Title: COMPASS-like H3K4 histone methylase component WDR5A (WDR5A) in Arabidopsis thaliana

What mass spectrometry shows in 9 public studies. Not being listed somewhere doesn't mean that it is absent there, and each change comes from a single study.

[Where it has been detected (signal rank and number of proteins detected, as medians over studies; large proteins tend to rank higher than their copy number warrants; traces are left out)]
  seedling; no. 2100 of 6100 (5 studies, 1500 to 4200)
  seed; no. 3300 of 7800 (1 study)
  root; no. 2800 of 4800 (1 study)
  mature pollen; no. 2500 of 3700 (1 study)

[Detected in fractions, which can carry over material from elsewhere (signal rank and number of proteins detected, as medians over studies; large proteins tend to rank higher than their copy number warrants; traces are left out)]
  cell suspension culture, soluble fraction; no. 1700 of 6000 (1 study)